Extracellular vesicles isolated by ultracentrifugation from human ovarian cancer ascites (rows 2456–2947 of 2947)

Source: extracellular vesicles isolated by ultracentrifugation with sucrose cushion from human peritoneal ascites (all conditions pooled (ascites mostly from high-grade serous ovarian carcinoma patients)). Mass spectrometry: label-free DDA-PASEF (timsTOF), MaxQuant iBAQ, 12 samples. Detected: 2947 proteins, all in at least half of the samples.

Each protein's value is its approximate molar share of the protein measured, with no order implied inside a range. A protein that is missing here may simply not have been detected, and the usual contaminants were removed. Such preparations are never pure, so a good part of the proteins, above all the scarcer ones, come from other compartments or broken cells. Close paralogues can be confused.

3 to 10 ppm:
  ABCA1; known location: cell membrane and endosome
  ABR; known location: cell projection and dendritic spine
  ACO2; known location: mitochondrion
  ACTL6A; known location: nucleus
  AIFM1; known location: mitochondrion and cytoplasm
  AMPD2
  AP1G2; known location: Golgi and cytoplasmic vesicle membrane
  AP1S1; known location: Golgi and cytoplasmic vesicle membrane
  ARAP1; known location: cytoplasm and Golgi
  ARHGAP4; known location: cytoplasm
  ARRB1; known location: cytoplasm and nucleus
  ATG3; known location: cytoplasm
  ATG7; known location: cytoplasm and preautophagosomal structure
  ATP11C; known location: cell membrane and endoplasmic reticulum
  ATP6V0A2; known location: cell membrane and endosome membrane
  BCR; known location: postsynaptic density and cell projection
  CDH3; known location: cell membrane
  CDK11B/CDK11A; known location: cytoplasm and nucleus
  CDK4; known location: cytoplasm and nucleus
  CERS5; known location: endoplasmic reticulum
  CLEC4M; known location: cell membrane and secreted
  COL5A1; known location: secreted and extracellular space
  CTSA; known location: lysosome
  CTSC; known location: lysosome
  DCTN4; known location: cytoplasm and cytoskeleton
  DDX1; known location: nucleus and cytoplasm
  DDX20; known location: cytoplasm and nucleus
  DDX39B; known location: nucleus and cytoplasm
  DDX6; known location: cytoplasm and p-body
  DENND2D; known location: cytoplasm
  DIABLO; known location: mitochondrion and cytoplasm
  DOCK10; known location: nucleus and cytoplasm
  DSP; known location: cell junction and desmosome
  DYNC1LI1; known location: cytoplasm and chromosome
  EDIL3; known location: secreted
  EIF2B2; known location: cytoplasm and cytosol
  EMC3; known location: endoplasmic reticulum
  EML2; known location: cytoplasm and cytoskeleton
  ETF1; known location: cytoplasm
  FARSB; known location: cytoplasm
  FBXL20; known location: cytoplasm
  FHL2; known location: cytoplasm and nucleus
  FLII; known location: nucleus and cytoplasm
  FMO1; known location: endoplasmic reticulum
  FN3KRP
  GALM; known location: cytoplasm
  GHDC; known location: endoplasmic reticulum and nucleus
  GMPR2
  GNAO1; known location: cell membrane and membrane
  GOLGA2; known location: Golgi and endoplasmic reticulum
  GPR180; known location: membrane
  GRB7; known location: cytoplasm and cell junction
  GSDME; known location: cell membrane and cytoplasm
  GSPT1/GSPT2
  HADHB; known location: mitochondrion and endoplasmic reticulum
  HK1; known location: mitochondrion and cytoplasm
  HNRNPF; known location: nucleus and nucleoplasm
  HNRNPH2; known location: nucleus and nucleoplasm
  HOMER3; known location: cytoplasm and postsynaptic density
  HS1BP3
  IL4I1; known location: secreted and lysosome
  LAMB1; known location: secreted and extracellular space
  LIMA1; known location: cytoplasm and cell junction
  LMNB1; known location: nucleus
  LRRC8A; known location: cell membrane and lysosome
  LSS; known location: endoplasmic reticulum
  MAGED1; known location: cytoplasm and cell membrane
  MEMO1
  MGLL; known location: cytoplasm and cytosol
  MINK1; known location: cytoplasm and postsynaptic density
  MLST8; known location: lysosome and cytoplasm
  MTM1; known location: cytoplasm and cell membrane
  MTMR1; known location: cell membrane and cytoplasm
  MTOR; known location: lysosome and endoplasmic reticulum
  MXRA8; known location: cell membrane and cell junction
  MYG1; known location: nucleus and nucleoplasm
  NAPG; known location: membrane and Golgi
  NCF2; known location: cytoplasm
  NDUFV1; known location: mitochondrion
  NEK9; known location: cytoplasm and nucleus
  NOP56; known location: nucleus and nucleolus
  NRBP1; known location: cytoplasm and cell cortex
  NUMA1; known location: nucleus and nucleoplasm
  OGN; known location: secreted and extracellular space
  PALM2AKAP2; known location: apical cell membrane
  PARP9; known location: cytoplasm and cytosol
  PATJ; known location: cell junction and tight junction
  PCDHGB6/PCDHGB7/PCDHGB4/…; known location: cell membrane
  PCOLCE; known location: secreted
  PFDN2; known location: nucleus and cytoplasm
  PGM3
  PIGK; known location: endoplasmic reticulum
  PLBD1; known location: lysosome
  POGLUT1; known location: endoplasmic reticulum
  PPP1R12A; known location: cytoplasm and cytoskeleton
  PRCP; known location: lysosome
  PRRC1; known location: Golgi and cytoplasm
  PSAT1
  PTDSS1; known location: endoplasmic reticulum
  PTPN13; known location: cytoplasm and cytoskeleton
  PXN; known location: cytoplasm and cytoskeleton
  QSOX2; known location: membrane and secreted
  RASAL1
  RBM25; known location: nucleus and cytoplasm
  RHOQ; known location: cytoplasm and cell membrane
  RNASET2; known location: secreted and lysosome
  ROCK1; known location: cytoplasm and cytoskeleton
  RPL23A; known location: cytoplasm and nucleus
  SARM1; known location: cytoplasm and cell projection
  SERPINA10; known location: secreted
  SF3B1; known location: nucleus
  SHMT2; known location: mitochondrion and cytoplasm
  SKIC8; known location: nucleus and cytoplasm
  SLC12A6; known location: cell membrane and basolateral cell membrane
  SLC20A2; known location: cell membrane and apical cell membrane
  SLC38A10; known location: membrane
  SPG21; known location: cytoplasm and cytosol
  SRP72; known location: cytoplasm and endoplasmic reticulum
  STK3; known location: cytoplasm and nucleus
  STMN1; known location: cytoplasm and cytoskeleton
  STX16; known location: Golgi and cytoplasm
  TBC1D10B; known location: cytoplasm and cell membrane
  TBCB; known location: cytoplasm and cytoskeleton
  TBL2
  THBS2
  TIGAR; known location: cytoplasm and nucleus
  TJP1; known location: cell membrane and cell junction
  TJP2; known location: cell junction and adherens junction
  TMEM120A; known location: cell membrane and nucleus
  TMEM51; known location: membrane
  TOM1L1; known location: Golgi and endosome membrane
  TRIP11; known location: Golgi and cytoplasm
  TSNAX; known location: cytoplasm and perinuclear region
  UBA3
  UNC45A; known location: cytoplasm and perinuclear region
  USP9X; known location: cytoplasm and cytosol
  WAS; known location: cytoplasm and cytoskeleton
  WASHC2C/WASHC2A; known location: early endosome membrane and cell membrane
  ZFR; known location: nucleus and cytoplasm
  ZNRD2; known location: cytoplasm

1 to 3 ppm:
  ACBD3; known location: Golgi and mitochondrion
  ADCY3; known location: cell membrane and cytoplasm
  AIP; known location: cytoplasm
  AKR1C1; known location: cytoplasm and cytosol
  AKR1C3; known location: cytoplasm
  AP1G1; known location: Golgi and cytoplasmic vesicle
  AP3B1; known location: cytoplasmic vesicle and clathrin-coated vesicle membrane
  AP3D1; known location: cytoplasm and Golgi
  APLP2; known location: cell membrane and nucleus
  APOO; known location: mitochondrion and secreted
  APP; known location: cell membrane and membrane
  APPL2; known location: early endosome membrane and nucleus
  ARAF
  ARHGAP18; known location: cytoplasm
  ARHGAP28
  ARHGAP30; known location: cytoplasmic vesicle
  ARHGEF6; known location: cell projection and lamellipodium
  ASRGL1; known location: cytoplasm
  ATG4B; known location: cytoplasm and cytosol
  ATL1; known location: endoplasmic reticulum and Golgi
  ATP7A; known location: Golgi and cell membrane
  ATP9A; known location: early endosome membrane and recycling endosome membrane
  BAZ1B; known location: nucleus
  BTN3A1; known location: cell membrane
  BZW1
  CA3; known location: cytoplasm
  CAPN7; known location: nucleus
  CAPRIN1; known location: cytoplasm and cytoplasmic ribonucleoprotein granule
  CARS1; known location: cytoplasm
  CASP3; known location: cytoplasm
  CC2D1B; known location: nucleus
  CCDC171
  CCDC22; known location: endosome and cytoplasm
  CCDC69; known location: cytoplasm and cytoskeleton
  CCDC80; known location: secreted and extracellular space
  CD101; known location: membrane
  CD72; known location: membrane
  CEMIP; known location: nucleus and cytoplasm
  CHUK; known location: cytoplasm and nucleus
  CLASP1; known location: cytoplasm and cytoskeleton
  CLCN3; known location: early endosome membrane and late endosome membrane
  CLEC4A; known location: cell membrane
  CNBP; known location: nucleus and cytoplasm
  CNOT1; known location: cytoplasm and p-body
  CNTFR; known location: cell membrane
  COASY; known location: cytoplasm and mitochondrion
  COBLL1
  COL12A1; known location: secreted and extracellular space
  COPS7A; known location: cytoplasm and nucleus
  COPS7B; known location: cytoplasm and nucleus
  CPD; known location: cell membrane
  CR1; known location: membrane
  CRELD2; known location: endoplasmic reticulum
  CROCC; known location: cytoplasm and cytoskeleton
  CSDE1; known location: cytoplasm and stress granule
  CTSS; known location: lysosome and secreted
  CUL1
  DAG1; known location: secreted and extracellular space
  DCBLD2; known location: membrane
  DCUN1D1; known location: nucleus and cytoplasm
  DDR1; known location: cell membrane and secreted
  DDR2; known location: cell membrane
  DECR1; known location: mitochondrion
  DEF6; known location: cytoplasm and cell membrane
  DES; known location: cytoplasm and myofibril
  DGKA; known location: cytoplasm and cytosol
  DIAPH2; known location: cytoplasm and cytosol
  DLG3
  DNAJC25; known location: membrane
  DOCK5; known location: cytoplasm and cell membrane
  DOCK9; known location: endomembrane system
  DPP6; known location: cell membrane
  DSG3; known location: cell membrane and cell junction
  DTNA; known location: cytoplasm and synapse
  DTYMK
  EEA1; known location: cytoplasm and early endosome membrane
  EFNB2; known location: cell membrane and cell junction
  EIF2AK2; known location: cytoplasm and nucleus
  EIF2B1; known location: cytoplasm and cytosol
  EIF2S2; known location: cytoplasm and cytosol
  EIF4A3; known location: nucleus and cytoplasm
  EIF4B
  EML4; known location: cytoplasm and cytoskeleton
  ENPEP; known location: cell membrane
  EPS15L1; known location: cell membrane and nucleus
  ERAP2; known location: endoplasmic reticulum
  EXOC5; known location: cytoplasm and midbody
  FCHO2; known location: membrane and clathrin-coated pit
  FETUB; known location: secreted
  FGL2; known location: secreted
  FNBP1; known location: cytoplasm and cytoskeleton
  FNBP1L; known location: cytoplasm and cytoskeleton
  FNDC3B; known location: membrane
  FXR1; known location: cytoplasm and cytoplasmic ribonucleoprotein granule
  FYB1; known location: cytoplasm and nucleus
  G3BP1; known location: cytoplasm and cytosol
  GALNT17; known location: Golgi
  GALNT7; known location: Golgi
  GCLM
  GCN1; known location: cytoplasm
  GFPT2
  GIMAP8; known location: endoplasmic reticulum and Golgi
  GIT2
  GMDS
  GOLGB1; known location: Golgi
  GPRIN3
  GPS1; known location: cytoplasm and nucleus
  GRAMD4; known location: mitochondrion and endoplasmic reticulum
  GSK3B; known location: cytoplasm and nucleus
  HAGH; known location: mitochondrion and cytoplasm
  HDHD2
  HDLBP; known location: cytoplasm and nucleus
  HEXB; known location: lysosome and cytoplasmic vesicle
  HIVEP1; known location: nucleus and cytoplasm
  HK2; known location: mitochondrion and cytoplasm
  HNRNPDL; known location: nucleus and cytoplasm
  HYCC2; known location: cytoplasm and cytosol
  IGFBP7; known location: secreted
  IL1RAP; known location: cell membrane and secreted
  ILF2; known location: nucleus and nucleolus
  ILF3; known location: nucleus and nucleolus
  INSR; known location: cell membrane and late endosome
  IPO4; known location: cytoplasm and nucleus
  ITGB4; known location: cell membrane and cell junction
  ITPR2; known location: endoplasmic reticulum and cytoplasmic vesicle
  ITPR3; known location: endoplasmic reticulum and cytoplasmic vesicle
  ITPRIP; known location: cell membrane and nucleus
  JAK2; known location: endomembrane system and cytoplasm
  JAM3; known location: cell membrane and cell junction
  KANK2; known location: cytoplasm and mitochondrion
  KDR; known location: cell junction and endoplasmic reticulum
  KIDINS220; known location: membrane and late endosome
  KIF23; known location: nucleus and cytoplasm
  KTN1; known location: endoplasmic reticulum
  LACTB; known location: mitochondrion
  LAMA4; known location: secreted and extracellular space
  LAMB2; known location: secreted and extracellular space
  LAS1L; known location: nucleus and nucleolus
  LIPE; known location: cell membrane and membrane
  LMTK2; known location: membrane
  LRCH4; known location: cell membrane
  LRRC8D; known location: cell membrane and endoplasmic reticulum
  LRRFIP1; known location: nucleus and cytoplasm
  MAP2K4; known location: cytoplasm and nucleus
  MBP; known location: myelin membrane and nucleus
  MIA2; known location: endoplasmic reticulum
  MIA3; known location: endoplasmic reticulum
  MMS19; known location: nucleus and cytoplasm
  MOXD1; known location: endoplasmic reticulum
  MPDZ; known location: cell membrane and apical cell membrane
  MRI1; known location: nucleus and cytoplasm
  MST1R; known location: membrane
  MTMR12; known location: cytoplasm and sarcoplasmic reticulum
  MTSS1; known location: cytoplasm and cytoskeleton
  MUC5B; known location: secreted
  MYO18A; known location: Golgi and cytoplasm
  NCALD
  NCS1; known location: Golgi and postsynaptic density
  NEDD4L; known location: cytoplasm and Golgi
  NIT1; known location: mitochondrion and cytoplasm
  NPR2; known location: cell membrane
  NUMB; known location: cell membrane and endosome membrane
  PABPC4; known location: cytoplasm
  PACS1; known location: Golgi
  PADI2; known location: cytoplasm
  PARP1; known location: chromosome and nucleus
  PARP10; known location: nucleus and nucleolus
  PARP14; known location: nucleus and cytoplasm
  PCCB; known location: mitochondrion
  PFDN6
  PHACTR4; known location: cytoplasm and cell projection
  PHEX; known location: cell membrane
  PHKA2; known location: cell membrane
  PKN1; known location: cytoplasm and nucleus
  PKN2; known location: cytoplasm and nucleus
  PKP3; known location: nucleus and cell junction
  PLAA; known location: nucleus and cytoplasm
  PLCG1; known location: cell projection and lamellipodium
  PLD1; known location: cytoplasm and perinuclear region
  PLEK2; known location: cell projection and lamellipodium membrane
  PLXNA2; known location: cell membrane
  PLXNA4; known location: cell membrane
  PLXND1; known location: cell membrane and cell projection
  PNPLA6; known location: endoplasmic reticulum
  PNPO
  PPA2; known location: mitochondrion
  PPM1A; known location: nucleus and cytoplasm
  PPP6R1; known location: cytoplasm
  PRKACB; known location: cytoplasm and cell membrane
  PRKAR2B; known location: cytoplasm and cell membrane
  PRMT5; known location: cytoplasm and nucleus
  PROC; known location: secreted and Golgi
  PTPN14; known location: cytoplasm and cytoskeleton
  PTPRO; known location: membrane
  PTPRS; known location: cell membrane and cell projection
  RAB29; known location: cell membrane and cytoplasm
  RAB3D; known location: cell membrane
  RAB43; known location: cytoplasmic vesicle and phagosome
  RABGAP1; known location: cytoplasm and cytosol
  RAE1; known location: cytoplasm and nucleus
  RANGAP1; known location: cytoplasm and nucleus
  RAP1GDS1; known location: cytoplasm and cytosol
  RAPH1; known location: cell membrane and cell projection
  RASGRP2; known location: cytoplasm and cytosol
  RBBP9
  RHBDF1; known location: endoplasmic reticulum and Golgi
  RICTOR; known location: cell membrane and endoplasmic reticulum
  RIGI; known location: cytoplasm and cell projection
  RIPOR2; known location: cytoplasm and cytoskeleton
  RNF213; known location: cytoplasm and cytosol
  RPS6KA1; known location: nucleus and cytoplasm
  RSPRY1; known location: secreted
  RUFY1; known location: early endosome membrane
  SAMM50; known location: mitochondrion and cytoplasm
  SBF1; known location: cytoplasm and perinuclear region
  SCAF8; known location: nucleus
  SEC24D; known location: cytoplasmic vesicle and copii-coated vesicle membrane
  SEMA4D; known location: cell membrane
  SFPQ; known location: nucleus and cytoplasm
  SGTA; known location: cytoplasm and nucleus
  SH2D4A; known location: cytoplasm
  SHBG; known location: secreted
  SLC16A7; known location: cell membrane and basolateral cell membrane
  SLC25A13; known location: mitochondrion
  SLC7A8; known location: cell membrane and basolateral cell membrane
  SMAD1; known location: cytoplasm and nucleus
  SNAP29; known location: cytoplasm and Golgi
  SNTB1; known location: cell membrane and sarcolemma
  SORL1; known location: Golgi and endosome membrane
  SSB; known location: nucleus
  STAMBP; known location: nucleus and membrane
  STK25; known location: cytoplasm and Golgi
  STXBP5; known location: cytoplasm and cell membrane
  SUGT1; known location: cytoplasm and nucleus
  SVEP1; known location: secreted and nucleus
  SWAP70; known location: cytoplasm and cell membrane
  TAPBPL; known location: cell membrane and endoplasmic reticulum
  TBL1XR1/TBL1X/TBL1Y; known location: nucleus
  TENM3; known location: cell membrane and cell projection
  TGFB1; known location: secreted and extracellular space
  TGFBR2; known location: cell membrane and membrane raft
  TLR3; known location: endoplasmic reticulum and endosome membrane
  TMC8; known location: endoplasmic reticulum and Golgi
  TMEM214; known location: endoplasmic reticulum
  TMOD1; known location: cytoplasm and cytoskeleton
  TNKS1BP1; known location: nucleus and cytoplasm
  TOR1AIP1; known location: nucleus
  TPR; known location: nucleus and nuclear pore complex
  TPST1; known location: Golgi
  TRIOBP; known location: nucleus and cytoplasm
  TRPM4; known location: cell membrane and endoplasmic reticulum
  TTC7B; known location: cytoplasm and cytosol
  TTLL12; known location: cytoplasm and midbody
  U2AF1/U2AF1L4; known location: nucleus
  UAP1; known location: cytoplasm and cytosol
  UBA5; known location: cytoplasm and nucleus
  UPF1; known location: cytoplasm and p-body
  VPS13C; known location: mitochondrion and lipid droplet
  VPS26B; known location: cytoplasm and membrane
  VPS36; known location: cytoplasm and endosome
  VPS50; known location: recycling endosome and membrane
  VPS51; known location: Golgi and recycling endosome
  WASHC5; known location: cytoplasm and cytosol
  WDR11; known location: cytoplasm and cytoskeleton
  WDR82; known location: nucleus and chromosome
  WDR91; known location: early endosome membrane and late endosome membrane

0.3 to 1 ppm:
  AAK1; known location: cell membrane and membrane
  ABCF3
  ACY1; known location: cytoplasm
  AKAP13; known location: cytoplasm and cytosol
  ARFIP1; known location: Golgi
  ARIH1; known location: cytoplasm and nucleus
  BMPR2; known location: cell membrane
  C6orf132
  CAP2; known location: cell membrane
  CCAR2; known location: nucleus and cytoplasm
  CDK14/CDK15; known location: cell membrane and cytoplasm
  COL18A1; known location: secreted and extracellular space
  CS; known location: mitochondrion
  CTNNAL1; known location: cytoplasm and cytoskeleton
  CUX1; known location: nucleus
  DLGAP4; known location: membrane
  DOCK8; known location: cytoplasm and cell membrane
  ECPAS; known location: endoplasmic reticulum and endosome
  ENPP2; known location: secreted
  EPB41L4A; known location: cytoplasm and cytoskeleton
  EPPK1; known location: cytoplasm and cytoskeleton
  EVPL; known location: cell junction and desmosome
  FRAS1; known location: cell membrane
  FRYL
  GAPVD1; known location: membrane and endosome
  GMIP
  GRK2; known location: cytoplasm and cell membrane
  HELZ2; known location: cytoplasm
  HTT; known location: cytoplasm and nucleus
  ITPR1; known location: endoplasmic reticulum and cytoplasmic vesicle
  KALRN; known location: cytoplasm and cytoskeleton
  LAMA5; known location: secreted and extracellular space
  LAMB3; known location: secreted and extracellular space
  LCP2; known location: cytoplasm
  LRSAM1; known location: cytoplasm
  MAP1B; known location: cytoplasm and cytoskeleton
  MARVELD3; known location: membrane and cell junction
  MGAM; known location: apical cell membrane
  MTREX; known location: nucleus and nucleoplasm
  MYCBP2; known location: nucleus and cell projection
  MYO1E; known location: cytoplasm and cytoskeleton
  NAE1; known location: cell membrane
  NF1; known location: nucleus and nucleolus
  NFKB2; known location: nucleus and cytoplasm
  NOTCH1; known location: cell membrane and late endosome membrane
  OGT; known location: nucleus and cytoplasm
  OPA1; known location: mitochondrion
  PAK1; known location: cytoplasm and cell junction
  PCLO; known location: presynaptic active zone
  PFAS; known location: cytoplasm
  PKHD1L1; known location: membrane and cell projection
  PKP1; known location: cell junction and desmosome
  PLD2; known location: cell membrane
  PPFIA1; known location: cytoplasm and cell cortex
  PPP1R21; known location: early endosome
  PRKD2/PRKD3; known location: cytoplasm and cell membrane
  PRPF8; known location: nucleus
  RAI14; known location: cytoplasm and cytoskeleton
  RALBP1; known location: cell membrane and cytoplasm
  RANBP2/RGPD5/RGPD3/…; known location: nucleus and nuclear pore complex
  SDK1; known location: cell membrane and synapse
  SDK2; known location: cell membrane and synapse
  SEC16A; known location: endoplasmic reticulum and Golgi
  SERINC5; known location: cell membrane and cytoplasm
  SMC3; known location: nucleus and chromosome
  SPAG9; known location: cytoplasm and perinuclear region
  STAT5A/STAT5B; known location: cytoplasm and nucleus
  TBCD; known location: cell junction and tight junction
  THBS1; known location: secreted and cell surface
  TNC; known location: secreted and extracellular space
  TNS3; known location: cell junction and focal adhesion
  TNXB; known location: secreted and extracellular space
  USP24
  VAC14; known location: endosome membrane and microsome membrane
  VPS53; known location: Golgi and endosome membrane
  WDR44; known location: cytoplasm and cytosol
  ZZEF1

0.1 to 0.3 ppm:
  ARHGEF12; known location: cytoplasm and membrane
  DMD; known location: cell membrane and sarcolemma
  DOCK1; known location: cytoplasm and membrane
  DOCK7; known location: cell projection and axon
  HECTD1
  MACF1; known location: cytoplasm and cytoskeleton
  PLCG2; known location: membrane raft
  SIK3; known location: cytoplasm
  TTN; known location: cytoplasm and nucleus